# BT_2017 – Glucose-1-phosphate thymidylyltransferase (EC 2.7.7.24), Bacteroides thetaiotaomicron

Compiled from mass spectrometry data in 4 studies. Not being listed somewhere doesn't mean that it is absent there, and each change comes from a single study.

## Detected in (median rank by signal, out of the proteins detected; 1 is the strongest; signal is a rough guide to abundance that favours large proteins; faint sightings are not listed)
- cultured cells (Bacteroides thetaiotaomicron with Agathobacter rectalis)  no. 780 of 2000 (1 study)
- cultured cells  no. 820 of 1900 (4 studies, 640 to 850)

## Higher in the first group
- egg-white protein vs yeast protein as sole carbon source, in Bacteroides thetaiotaomicron VPI-5482 cultures in minimal medium: 2.3× (n=4)

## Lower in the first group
- rokA (glucokinase) deletion vs wild type, in whole cells of Bacteroides thetaiotaomicron VPI-5482: 1.9× (n=5)
- rokA deletion in ppGpp0 background vs ppGpp0 alone, in whole cells of Bacteroides thetaiotaomicron VPI-5482: 1.7× (n=6)